## Gallus gallus CPSF6, Cleavage and polyadenylation specificity factor subunit 6 [Q5ZL34]

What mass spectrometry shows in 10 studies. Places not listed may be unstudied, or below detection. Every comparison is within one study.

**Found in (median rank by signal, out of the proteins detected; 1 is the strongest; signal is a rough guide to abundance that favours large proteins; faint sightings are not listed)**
* chondrogenic micromass culture  #700 of 5900 (1 study)
* bursa of Fabricius (Gallus gallus with Reticuloendotheliosis virus)  #770 of 5600 (1 study)
* midbrain  #820 of 5800 (1 study)
* embryonic fibroblasts  #540 of 2300 (1 study)
* DT40 cells  #970 of 5100 (2 studies, 770 to 1200)
* DF-1 cells  #940 of 2800 (1 study)
* brain  #1400 of 6300 (1 study)
* DF-1 cells (Gallus gallus with Infectious bursal disease virus)  #980 of 2900 (1 study)
* liver  #1600 of 5300 (1 study)

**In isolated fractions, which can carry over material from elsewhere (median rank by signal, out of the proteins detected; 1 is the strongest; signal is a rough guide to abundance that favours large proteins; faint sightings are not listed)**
* DT40 cells, chromatin  #140 of 4200 (1 study)

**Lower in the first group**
* chondrogenic micromass cultures from chicken embryonic limb bud chondroprogenitor cells | day 15 vs day 1 of chondrogenic culture | 2.3-fold (n=3)
* chondrogenic micromass cultures from chicken embryonic limb bud chondroprogenitor cells | day 6 vs day 1 of chondrogenic culture | 1.6-fold (n=3)

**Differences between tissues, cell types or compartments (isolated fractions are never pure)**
* Gallus gallus embryo cells | migrasomes (collagen) vs cell body | 2.8-fold lower (n=3)
* Gallus gallus embryo cells | migrasomes (trypsin) vs cell body | 2.7-fold lower (n=2)